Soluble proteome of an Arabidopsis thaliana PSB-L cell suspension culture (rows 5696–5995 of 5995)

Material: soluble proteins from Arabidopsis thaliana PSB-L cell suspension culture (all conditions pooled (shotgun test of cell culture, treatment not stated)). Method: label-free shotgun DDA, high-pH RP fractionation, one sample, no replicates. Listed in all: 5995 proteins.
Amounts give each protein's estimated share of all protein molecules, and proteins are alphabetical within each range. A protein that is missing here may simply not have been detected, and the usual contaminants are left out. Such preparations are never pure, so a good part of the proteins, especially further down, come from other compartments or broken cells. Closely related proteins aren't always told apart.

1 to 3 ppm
Gene name	Name
ABCA10	ABC transporter A family member 10
ACA1	Calcium-transporting ATPase 1
ACR5	ACT domain-containing protein ACR5
ARF2	Auxin response factor 2
At1g14640	SWAP (Suppressor-of-White-APricot)/surp domain-containing protein
At1g80150	Pentatricopeptide repeat-containing protein At1g80150, mitochondrial
At2g32850	non-specific serine/threonine protein kinase
At2g36240	Pentatricopeptide repeat-containing protein At2g36240
At3g12350	F-box protein At3g12350
At3g19520	UPF0725 protein At3g19520
At3g49730	Pentatricopeptide repeat-containing protein At3g49730
At4g05380	P-loop nucleoside triphosphate hydrolase superfamily protein
At5g10290	Probable LRR receptor-like serine/threonine-protein kinase At5g10290
AT5G42660.1	AT5g42660/MJB21_3
ATR2	NADPH--cytochrome P450 reductase 2
BGLU15/BGLU13/BGLU12	Beta-glucosidase 15
CDT1A	CDT1-like protein a, chloroplastic
DL3215C	non-specific serine/threonine protein kinase
GAUT7	Probable galacturonosyltransferase 7
HIL1	Triglyceride lipase
KIN7E	Kinesin-like protein KIN-7E
KINUA	Kinesin-like protein KIN-UA
MEE13	Myosin heavy chain-like protein
MPK15	Mitogen-activated protein kinase 15
NAC014	NAC domain-containing protein 14
PCMP-E70	Pentatricopeptide repeat-containing protein At1g09190
PCMP-H29	Pentatricopeptide repeat-containing protein At2g41080
PCMP-H36	Putative pentatricopeptide repeat-containing protein At2g01510
PCMP-H82	Pentatricopeptide repeat-containing protein At3g62890
PIP2-7/PIP2-8/PIP2-4	Aquaporin PIP2-7
QWRF6	QWRF motif-containing protein 6
RAD50	DNA repair protein RAD50
SMC6B	Structural maintenance of chromosomes protein 6B
TBL16	Protein trichome birefringence-like 16
TGA2/TGA5/TGA6	Transcription factor TGA2
THO3	THO complex subunit 3

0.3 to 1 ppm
Symbol	Protein name	Known location
ABC1K1	Protein ACTIVITY OF BC1 COMPLEX KINASE 1, chloroplastic	plastid and chloroplast
ABC1K3	Protein ACTIVITY OF BC1 COMPLEX KINASE 3, chloroplastic	plastid and chloroplast
ABC1K8	Protein ACTIVITY OF BC1 COMPLEX KINASE 8, chloroplastic	plastid and chloroplast
ABCC1	ABC transporter C family member 1	vacuole
AHA11/AHA4/AHA9	ATPase 11, plasma membrane-type	membrane
ANP2	Mitogen-activated protein kinase kinase kinase 2	cytoplasm and cytoskeleton
APC3	Calcium-dependent mitochondrial ATP-magnesium/phosphate carrier protein 3	mitochondrion
APC5	Anaphase-promoting complex subunit 5	nucleus
APC7	Anaphase-promoting complex subunit 7	nucleus
ARI3	Probable E3 ubiquitin-protein ligase ARI3	
ARIA	ARM REPEAT PROTEIN INTERACTING WITH ABF2	nucleus
ARID5	AT-rich interactive domain-containing protein 5	nucleus
ASHH2	Histone-lysine N-methyltransferase ASHH2	nucleus and chromosome
At1g04780	Ankyrin repeat family protein	
At1g21650	Protein translocase subunit SecA	
At1g22060	Sporulation-specific protein	
At1g28400	F3M18.16	
At1g30590	RNA polymerase I specific transcription initiation factor RRN3 protein	
At1g31550	GDSL esterase/lipase At1g31550	secreted
At1g48090	Calcium-dependent lipid-binding family protein	
At1g50450	At1g50450/F11F12_20	
At1g50620	RING/FYVE/PHD zinc finger superfamily protein	
At1g50910	Uncharacterized protein At1g50910	
At1g51350	ARM repeat superfamily protein	
At1g51745	Uncharacterized protein At1g51745	
At1g52320	Kinesin-like protein	
At1g54920	Synergin gamma C-terminal domain-containing protein	
At1g63080	Pentatricopeptide repeat-containing protein At1g63080, mitochondrial	mitochondrion
At1g63420	O-glucosyltransferase-like protein (DUF821)	
At1g65010	Putative WEB family protein At1g65010, chloroplastic	plastid and chloroplast
At1g78760	Putative F-box/FBD/LRR-repeat protein At1g78760	
At2g01130	DExH-box ATP-dependent RNA helicase DExH5, mitochondrial	mitochondrion
At2g06000	Pentatricopeptide repeat-containing protein At2g06000	
At2g18100	Transmembrane/coiled-coil protein (DUF726)	
At2g19120	P-loop containing nucleoside triphosphate hydrolases superfamily protein	
At2g21860	At2g21860/F7D8.18	
At2g25730	Zinc finger FYVE domain protein	
At2g32630	Pentatricopeptide repeat-containing protein At2g32630	
At2g32910	DCD (Development and Cell Death) domain protein	
At2g39580	Zinc finger C3H1 domain protein	
At2g43235	Phosphoribosylformylglycinamidine synthase	
At2g47410	WD40 domain-containing protein	
At3g02740	Eukaryotic aspartyl protease family protein	
At3g15360	Thioredoxin M4, chloroplastic	plastid and chloroplast
At3g16010	Pentatricopeptide repeat-containing protein At3g16010	
At3g19300	At3g19300	
At3g24180	Non-lysosomal glucosylceramidase	
At3g43610	Spc97 / Spc98 family of spindle pole body (SBP) component	
At3g49601	Pre-mRNA-splicing factor	
At4g01210	Glycosyl transferase family 1 protein	
At4g02110	BRCT domain-containing protein At4g02110	
At4g08280	Glutaredoxin-like protein	
At4g17270	Putative MO25-like protein At4g17270	
At4g19440	Pentatricopeptide repeat-containing protein At4g19440, chloroplastic	plastid and chloroplast
At4g25610	C2H2-like zinc finger protein	
At4g26660	At4g26660	
At4g29360	Glucan endo-1,3-beta-glucosidase 12	secreted and cell wall
At4g31570	Nucleoporin	
At5g01110	Pentatricopeptide repeat-containing protein At5g01110	
At5g05365	Heavy metal transport/detoxification superfamily protein	
At5g09540	At5g09540	
At5g10020	Probable inactive receptor kinase At5g10020	membrane
At5g10320	ATP synthase subunit B	
At5g10370	ATP-dependent RNA helicase DEAH12, chloroplastic	plastid and chloroplast
At5g11430	SPOC domain / Transcription elongation factor S-II protein	
At5g14430	Probable methyltransferase PMT9	Golgi
At5g15680	ARM repeat superfamily protein	
At5g18475	Pentatricopeptide repeat-containing protein At5g18475	
At5g25520	SPOC domain / Transcription elongation factor S-II protein	
At5g25590	DNA ligase (DUF630 and DUF632)	
At5g28160/At5g28180	Putative F-box/kelch-repeat protein At5g28160	
At5g45160	Protein ROOT HAIR DEFECTIVE 3 homolog 2	endoplasmic reticulum
At5g45510	Probable disease resistance protein At5g45510	
At5g49110	Fanconi anemia group I-like protein	
At5g52280	At5g52280	
At5g52530	Dentin sialophosphoprotein-like protein	
At5g66470	GTPase ERA-like, chloroplastic	plastid and chloroplast
At5g66960	Prolyl endopeptidase	
ATFANCD2	Fanconi anemia group D2 protein	
ATG1B/ATG1C	Serine/threonine-protein kinase ATG1b	cytoplasmic vesicle and autophagosome
ATRM2	Polynucleotidyl transferase, ribonuclease H-like superfamily protein	
ATRX	Protein CHROMATIN REMODELING 20	nucleus and chromosome
ATXR3	Histone-lysine N-methyltransferase ATXR3	nucleus
B''EPSILON	Probable serine/threonine protein phosphatase 2A regulatory subunit B''epsilon	
B4	F3O9.7 protein	
BCHB	BEACH domain-containing protein B	
BRF2	Cyclin/Brf1-like TBP-binding protein	
BSU1	Serine/threonine-protein phosphatase BSU1	nucleus
BTS	Zinc finger protein BRUTUS	membrane and nucleus
BXL7	Probable beta-D-xylosidase 7	secreted and extracellular space
CALS3	Callose synthase 3	cell membrane
CBP60C	Calmodulin-binding protein 60 C	nucleus
CHR5	Protein CHROMATIN REMODELING 5	nucleus
CLC-F	Chloride channel protein CLC-f	membrane
CLPD	Chaperone protein ClpD, chloroplastic	plastid and chloroplast
CMS1	CGS1 mRNA stability 1	
CRK3	Cysteine-rich receptor-like protein kinase 3	membrane
CRK4	CDPK-related kinase 4	cell membrane
CSI3	Protein CELLULOSE SYNTHASE INTERACTIVE 3	cell membrane and cytoplasm
CSLA2	Glucomannan 4-beta-mannosyltransferase 2	Golgi
CSLD3/CSLD2	Cellulose synthase-like protein D3	Golgi
CWC16B	Splicing factor YJU2	
CYP63	Peptidyl-prolyl cis-trans isomerase CYP63	nucleus and nucleoplasm
DEK3	DEK domain-containing chromatin-associated protein 3	nucleus and nucleolus
DL3960W	BTB/POZ domain-containing protein	
DOT2	SART-1 family protein DOT2	nucleus
DUF3	DUF724 domain-containing protein 3	
DUF7	DUF724 domain-containing protein 7	nucleus
DYW9	Pentatricopeptide repeat-containing protein At4g30700	
ECA2	Calcium-transporting ATPase 2, endoplasmic reticulum-type	membrane
EIF4B1/EIF4B2	Eukaryotic translation initiation factor 4B1	nucleus
EMB1444	Pentatricopeptide repeat-containing protein At1g06143	
EMB976	Pentatricopeptide repeat-containing protein At5g27270	
EXO70E1	Exocyst subunit Exo70 family protein	
F17A17.13	DGCR14-like protein	
F9L11.1	Location of EST 206I21T7, gb|N37185	
FDM2	Factor of DNA methylation 2	
FDM4	Factor of DNA methylation 4	
FH13	Formin-like protein 13	
FH6	Formin-like protein 6	membrane
FTSH1	ATP-dependent zinc metalloprotease FTSH 1, chloroplastic	plastid and chloroplast
FTSHI4	Probable inactive ATP-dependent zinc metalloprotease FTSHI 4, chloroplastic	plastid and chloroplast
FZL	Probable transmembrane GTPase FZO-like, chloroplastic	plastid and chloroplast
G3BP-LIKE	Nuclear transport factor 2 (NTF2) family protein with RNA binding (RRM-RBD-RNP motifs) domain-containing protein	
GAE1	UDP-glucuronate 4-epimerase 1	Golgi
GB210	Nuclear pore complex protein GP210	nucleus and nuclear pore complex
GBPL2	Guanylate-binding family protein	
GLR3.3	Glutamate receptor 3.3	cell membrane
GNTI	Alpha-1,3-mannosyl-glycoprotein 2-beta-N-acetylglucosaminyltransferase	Golgi
GPX2	Probable glutathione peroxidase 2	cytoplasm and cytosol
GSTT3	Glutathione S-transferase T3	nucleus
GTE10	Transcription factor GTE10	nucleus
HCAR	7-hydroxymethyl chlorophyll a reductase, chloroplastic	plastid and chloroplast
IQD2	Protein IQ-DOMAIN 2	nucleus and cytoplasm
KIN12A	Kinesin-like protein KIN-12A	cytoplasm and cytoskeleton
KIN12D	Kinesin-like protein KIN-12D	cytoplasm and cytoskeleton
KIN12E	Kinesin-like protein KIN-12E	
KIN14C	Kinesin-like protein KIN-14C	cytoplasm and cytoskeleton
KIN14E	Kinesin-like protein KIN-14E	cytoplasm and cell cortex
KIN14I	Kinesin-like protein KIN-14I	
KIN6	Kinesin-like protein KIN-6	
KINUB	Kinesin-like protein KIN-UB	cytoplasm and cytoskeleton
LCMT1	Leucine carboxyl methyltransferase 1 homolog	cytoplasm and membrane
LON4	Lon protease homolog 4, chloroplastic/mitochondrial	mitochondrion and plastid
LOX1	Linoleate 9S-lipoxygenase 1	cytoplasm
LSMT-L	[Fructose-bisphosphate aldolase]-lysine N-methyltransferase, chloroplastic	plastid and chloroplast
M3KE1	MAP3K epsilon protein kinase 1	cytoplasm and cytoskeleton
MAIN	Protein MAINTENANCE OF MERISTEMS	nucleus
MCM23.1	MIF4G domain-containing protein / MA3 domain-containing protein	
MCO15.13	glucan endo-1,3-beta-D-glucosidase	
MED14	Mediator of RNA polymerase II transcription subunit 14	nucleus
MED15A	Mediator of RNA polymerase II transcription subunit 15a	nucleus
MGP4	UDP-D-xylose:L-fucose alpha-1,3-D-xylosyltransferase MGP4	Golgi
MJC20.4	GTPase activator protein of Rab-like small GTPases-like protein	
MSH6	DNA mismatch repair protein MSH6	nucleus
MSL6	Mechanosensitive ion channel protein 6	membrane
MTERF15	Transcription termination factor MTERF15, mitochondrial	mitochondrion
MTERF32	At1g62120	
MWD9.25	Spectrin beta chain, brain	
MXC9.22	AT5g12260/MXC9_22	
MXL8.16	Dentin sialophosphoprotein-like protein	
NDB1	External alternative NAD(P)H-ubiquinone oxidoreductase B1, mitochondrial	mitochondrion and peroxisome
NET2D	Protein NETWORKED 2D	
NOV	Protein NO VEIN	nucleus
NPGR1	Protein NPGR1	
NRPE1	DNA-directed RNA polymerase V subunit 1	nucleus and nucleolus
OBE2	Protein OBERON 2	nucleus
OEP80	Outer envelope protein 80, chloroplastic	plastid and chloroplast
OFUT27	O-fucosyltransferase 27	membrane
OFUT4/ESMD1	O-fucosyltransferase 4	membrane
PAIPP2	Protein PARALOG OF AIPP2	
PAO	Pheophorbide a oxygenase, chloroplastic	plastid and chloroplast
PCMP-E38	Pentatricopeptide repeat-containing protein At5g66500, mitochondrial	mitochondrion
PCMP-E42	Pentatricopeptide repeat-containing protein At5g19020, mitochondrial	mitochondrion
PCMP-E43	Putative pentatricopeptide repeat-containing protein At3g47840	
PCMP-E48	Pentatricopeptide repeat-containing protein At2g21090	
PCMP-E56	Pentatricopeptide repeat-containing protein At1g32415, mitochondrial	mitochondrion
PCMP-E66	Putative pentatricopeptide repeat-containing protein At1g69350, mitochondrial	mitochondrion
PCMP-E69	Pentatricopeptide repeat-containing protein At1g74600, chloroplastic	plastid and chloroplast
PCMP-E78	Pentatricopeptide repeat-containing protein At2g20540	
PCMP-E91	Pentatricopeptide repeat-containing protein At3g16610	
PCMP-H18	Pentatricopeptide repeat-containing protein At1g09410, mitochondrial	mitochondrion
PCMP-H43	Pentatricopeptide repeat-containing protein At3g12770	
PCMP-H59	Pentatricopeptide repeat-containing protein At5g50990	
PCMP-H69	Pentatricopeptide repeat-containing protein At1g56690, mitochondrial	mitochondrion
PCMP-H89	Putative pentatricopeptide repeat-containing protein At5g13230, mitochondrial	mitochondrion
PDP2	PWWP domain-containing protein 2	nucleus
PDP3	PWWP domain-containing protein 3	nucleus
PEPR1	Leucine-rich repeat receptor-like protein kinase PEPR1	cell membrane
PGR3	Pentatricopeptide repeat-containing protein At4g31850, chloroplastic	plastid and chloroplast
PHYC	Phytochrome C	
PHYLLO	Protein PHYLLO, chloroplastic	plastid and chloroplast
PI4KB1	Phosphatidylinositol 4-kinase beta 1	cell membrane and Golgi
PIN3/PIN7	Auxin efflux carrier component 3	cell membrane
PIP5K1/PIP5K2	Phosphatidylinositol 4-phosphate 5-kinase 1	
PLL1	Protein phosphatase 2C 29	nucleus
POX1	Proline dehydrogenase 1, mitochondrial	mitochondrion
PPK2	non-specific serine/threonine protein kinase	
PRAF1	PH, RCC1 and FYVE domains-containing protein 1	
PUB12	U-box domain-containing protein 12	
RAD7A	F-box/LRR protein	
RBD1	RNA-binding (RRM/RBD/RNP motifs) family protein	
RDM3	Protein RNA-directed DNA methylation 3	nucleus and nucleoplasm
RECQL2	ATP-dependent DNA helicase Q-like 2	nucleus
RECQL3	ATP-dependent DNA helicase Q-like 3	nucleus
REV3	DNA polymerase zeta catalytic subunit	nucleus
RH31	DEAD-box ATP-dependent RNA helicase 31	
RH36	DEAD-box ATP-dependent RNA helicase 36	
ROPGAP7	Rho GTPase-activating protein 7	
RPA1C	Replication protein A 70 kDa DNA-binding subunit C	nucleus
RPL15	Large ribosomal subunit protein uL15c	plastid and chloroplast
RPL6A	Large ribosomal subunit protein eL6z	
SAC1	Phosphatidylinositol-3-phosphatase SAC1	vacuole and Golgi
SAC3B	SAC3 family protein B	nucleus
SCAR4	Protein SCAR4	cytoplasm and cytoskeleton
SCL3	Scarecrow-like protein 3	nucleus
SEC5B	Exocyst complex component SEC5B	
SETH6/At1g03010	BTB/POZ domain-containing protein SETH6	
SFR2	Galactolipid galactosyltransferase SFR2, chloroplastic	plastid and chloroplast
SGR6	Protein SHOOT GRAVITROPISM 6	vacuole
SH3P1	SH3 domain-containing protein 1	cytoplasmic vesicle and clathrin-coated vesicle
SLK2	Probable transcriptional regulator SLK2	nucleus
SMC2-2	Structural maintenance of chromosomes protein 2-2	nucleus
SNL6	Paired amphipathic helix protein Sin3-like 6	nucleus
SNX3	At1g15240	
SPI	Protein SPIRRIG	cytoplasm and p-body
SUVR5	Histone-lysine N-methyltransferase SUVR5	nucleus and chromosome
SWI3C	SWI/SNF complex subunit SWI3C	nucleus
TOP2	DNA topoisomerase 2	
TOP6B	DNA topoisomerase 6 subunit B	nucleus
TPS8	Probable alpha,alpha-trehalose-phosphate synthase [UDP-forming] 8	
TRAF1A	TNF receptor-associated factor homolog 1a	cytoplasm
TRM19	Afadin	
UGT76C1	UDP-glycosyltransferase 76C1	
UPL4	E3 ubiquitin-protein ligase UPL4	
UVH3	DNA repair protein UVH3	nucleus
VIII-1	Myosin-1	cell junction and plasmodesma
VPS28-2	Vacuolar protein sorting-associated protein 28 homolog 2	endosome
WNK5/WNK2/WNK1	Probable serine/threonine-protein kinase WNK5	
XPB2/XPB1	General transcription and DNA repair factor IIH helicase/translocase subunit XPB2	nucleus

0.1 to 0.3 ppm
Symbol	Protein name	Known location
AMSH1	AMSH-like ubiquitin thioesterase 1	membrane and cytoplasm
At1g76740	Uncharacterized protein F28O16.11	
At2g21850	Cysteine/Histidine-rich C1 domain family protein	
At2g25800	Elongation factor Ts (DUF810)	
At3g60980	Pentatricopeptide repeat-containing protein At3g60980, mitochondrial	mitochondrion
At5g07940	Dentin sialophosphoprotein-like protein	
ATR	Serine/threonine-protein kinase ATR	nucleus
CuAOzeta	Amine oxidase [copper-containing] zeta, peroxisomal	peroxisome
GLN1-5	Glutamine synthetase cytosolic isozyme 1-5	cytoplasm
INO80	Chromatin-remodeling ATPase INO80	nucleus
KIN7K	Kinesin-like protein KIN-7K, chloroplastic	plastid and chloroplast
POLIB	DNA polymerase I B, chloroplastic/mitochondrial	mitochondrion and plastid
PPDK	Pyruvate, phosphate dikinase 1, chloroplastic	plastid and chloroplast
RKP	E3 ubiquitin-protein ligase RKP	membrane
SCC2	Sister chromatid cohesion protein SCC2	nucleus and chromosome
SHB	SH2 domain-containing protein B	
T17F15.70	BAH and TFIIS domain-containing protein	
TAF1	Transcription initiation factor TFIID subunit 1	nucleus
TPR15	Heat shock protein DnaJ with tetratricopeptide repeat-containing protein	
TRA1B	Phosphotransferases/inositol or phosphatidylinositol kinase	
TRM4E	NOL1/NOP2/sun family protein / antitermination NusB domain-containing protein	

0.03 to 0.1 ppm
Symbol	Protein name
AGS1	Polynucleotide adenylyltransferase family protein
KIN12F	Kinesin-like protein KIN-12F

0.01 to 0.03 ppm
Gene	Name
MYJ24.15	Zinc finger, C3HC4 type (RING finger) family protein